Homo sapiens RITA1 (RBPJ-interacting and tubulin-associated protein 1) [Q96K30]

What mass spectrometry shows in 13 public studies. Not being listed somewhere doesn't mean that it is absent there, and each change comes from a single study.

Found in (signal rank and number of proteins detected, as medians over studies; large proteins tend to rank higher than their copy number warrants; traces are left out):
Flp-In T-REx 293 cells; #2800 of 8300 (1 study)
iPSC-derived dopaminergic neurons; #4100 of 8800 (1 study)
HEK293T cells; #4900 of 9600 (3 studies, 3000 to 6500)

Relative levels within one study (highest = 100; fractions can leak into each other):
TANOUE cells 100, ALL-PO cells 88, COG-LL-394h cells 78, MN-60 cells 74, down to MOLT-4 cells 25

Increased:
human SEM B-cell acute lymphoblastic leukemia cells carrying an auxin-inducible degron on CTCF; CTCF degradation by IAA (24 h) vs untreated: 1.3× (n=3)

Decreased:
laser-microdissected epithelial cells from human fallopian tube lesions and high-grade serous carcinoma; invasive carcinoma vs FOXJ1-negative epithelium: 1.8× (n=6)
H9 human embryonic stem cells differentiating into induced neurons by NGN2 induction; day 1 vs day 0 of neuronal differentiation: 1.5× (n=2)
H9 human embryonic stem cells differentiating into induced neurons by NGN2 induction; day 2 vs day 0 of neuronal differentiation: 1.6× (n=2)
H9 human embryonic stem cells differentiating into induced neurons by NGN2 induction; day 4 vs day 0 of neuronal differentiation: 1.8× (n=2)
H9 human embryonic stem cells differentiating into induced neurons by NGN2 induction; day 6 vs day 0 of neuronal differentiation: 1.7× (n=2); this study has 3 more such comparisons
human PANC-1 pancreatic carcinoma cells; vvDD-IL15 vaccinia virus infection vs mock: 1.4× (n=4)

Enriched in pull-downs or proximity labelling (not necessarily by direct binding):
anti-HA pull-downs from human HepG2-NTCP cells transfected with empty vector or HA-tagged hepatitis B virus core protein; HBc-HA pull-down vs empty vector control pull-down: quantified only in HBc-HA (n=3)
anti-GFP pull-downs from human MDA-MB-231 breast cancer cells stably expressing GFP or GFP-PRICKLE1; GFP-PRICKLE1 pull-down vs GFP alone: quantified only in GFP-PRICKLE1 (n=2)

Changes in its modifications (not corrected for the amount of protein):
S248 phosphorylation (Q96K30): human DLD-1 cells; 10% serum (10 min) vs untreated: 1.9× higher (n=4)
S248 phosphorylation (Q96K30): human HaCaT cells; 10% serum (10 min) vs untreated: 1.6× higher (n=4)
S248 phosphorylation (Q96K30): human hepatocellular carcinoma cells, phosphopeptide-enriched; glucagon vs vehicle: 2.4× higher (n=4)
T89 phosphorylation (Q96K30): human ML-1 cells; 10% serum (10 min) vs untreated: 12× lower (n=4)